Zfp280b, Zinc finger protein 280B in Mus musculus [Q505F4]

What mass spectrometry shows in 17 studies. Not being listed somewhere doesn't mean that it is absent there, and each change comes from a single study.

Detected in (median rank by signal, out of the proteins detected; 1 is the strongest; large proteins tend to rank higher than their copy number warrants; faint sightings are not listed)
- retinal progenitor cells; no. 3200 of 4700 (1 study)
- Th2 cells; no. 4200 of 7200 (2 studies, 3600 to 4900)
- lymph node T cells; no. 4200 of 7000 (1 study)
- pluripotent stem cells; no. 4200 of 7000 (1 study)
- B cells; no. 4600 of 7500 (1 study)
- testis; no. 5000 of 7200 (1 study)

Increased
- TLR9 ligand added vs none, in wild-type B cells stimulated with anti-IgM and anti-CD40 [splenic CD23+ B cells from mice, purified and stimulated in vitro]: 1.5× (n=4)
- TLR9 ligand added vs none, in Rock1 knockout B cells stimulated with anti-IgM and anti-CD40 [splenic CD23+ B cells from mice, purified and stimulated in vitro]: 1.4× (n=4)
- CD3/CD28 activation for 48 h vs non-stimulated, empty vector [primary CD4+ T cells from mice transduced with an empty vector]: 1.7× (n=4)
- CD3/CD28 stimulation for 48 h vs not stimulated, Foxk1 knockout [CD8+ T cells from wild-type mice]: 3.9× (n=4)
- 96 h vs 0 h [mouse embryonic stem cell-derived gastruloids]: quantified only in 96 h (n=3)
- 120 h vs 0 h [mouse embryonic stem cell-derived gastruloids]: quantified only in 120 h (n=3)
- postnatal day 15 vs day 10 [oocytes isolated from mouse ovaries]: 6.9× (n=6)

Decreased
- postnatal day 10 vs day 5 [oocytes isolated from mouse ovaries]: 2.1× (n=6)

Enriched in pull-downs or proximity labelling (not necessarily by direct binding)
- CBX1 reader-BASU pull-down vs nuclear BASU alone [streptavidin pull-downs of nuclear lysates from mouse embryonic stem cells expressing BASU-tagged constructs]: 8.2× (n=4)
- CBX7 reader-BASU pull-down vs nuclear BASU alone [streptavidin pull-downs of nuclear lysates from mouse embryonic stem cells expressing BASU-tagged constructs]: 16× (n=4)
- MBD1 MBD reader-BASU pull-down vs nuclear BASU alone [streptavidin pull-downs of nuclear lysates from mouse embryonic stem cells expressing BASU-tagged constructs]: 2.3× (n=4)
- BirA*-LSD1 pull-down vs BirA*-NLS, before retinoic acid [streptavidin pull-downs from mouse embryonic stem cells stably expressing BirA* fusion proteins]: 2.6× (n=4)
- full-length ZFP57-TurboID pull-down vs TurboID alone [streptavidin pull-downs of biotinylated proteins from nuclei of mouse embryonic stem cells]: 4.3× (n=4)

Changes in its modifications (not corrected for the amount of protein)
- S112 and/or S116 phosphorylation (Q505F4): ruxolitinib and EPO vs EPO alone, wild-type JAK2 [mouse Ba/F3 pro-B cells expressing JAK2]: 2.8× higher (n=4)
- S129 phosphorylation (Q505F4): etoposide (0.5 µM, 4 h) vs untreated [mouse embryonic stem cells grown in SILAC medium]: 2× higher (n=2)
- S150 phosphorylation (UID118425): 0.1 Gy X-rays vs unirradiated, 0.5 h after irradiation [mouse IB10 embryonic stem cells]: 1.6× lower (n=6)
- S221 phosphorylation (Q505F4): etoposide (0.5 µM, 4 h) vs untreated [mouse embryonic stem cells grown in SILAC medium]: 2.2× higher (n=2)